Title: Trir – Telomerase RNA component interacting RNase, Rattus norvegicus

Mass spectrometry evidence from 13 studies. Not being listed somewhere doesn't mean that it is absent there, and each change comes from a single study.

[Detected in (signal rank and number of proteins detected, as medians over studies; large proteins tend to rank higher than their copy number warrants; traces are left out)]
* heart primordium: rank 1600 of 7200 (1 study)
* primitive heart tube: rank 1900 of 7100 (1 study)
* glomerulus: rank 1900 of 6200 (1 study)
* R28 cells: rank 1600 of 4200 (1 study)
* thymus: rank 1800 of 3800 (1 study)
* PC12 cells: rank 1800 of 3600 (1 study)
* neurointermediate lobe of pituitary: rank 2700 of 7400 (2 studies, 2300 to 3100)
* cardiomyocytes: rank 2100 of 4000 (1 study)
* cerebellum molecular layer: rank 2500 of 5100 (1 study)
* cultured neuronal cells: rank 2800 of 6300 (1 study)
* kidney tubules: rank 2900 of 5900 (1 study)
* cerebellar white matter: rank 3000 of 4900 (1 study)
* INS-1E cells: rank 4500 of 10000 (1 study)
* bone marrow mesenchymal stromal cells: rank 4400 of 7300 (1 study)
* heart: rank 4600 of 6700 (1 study)

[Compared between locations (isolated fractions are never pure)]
* tubules vs glomeruli, after ex vivo perifusion, in Rattus norvegicus: 2.5-fold lower (n=3)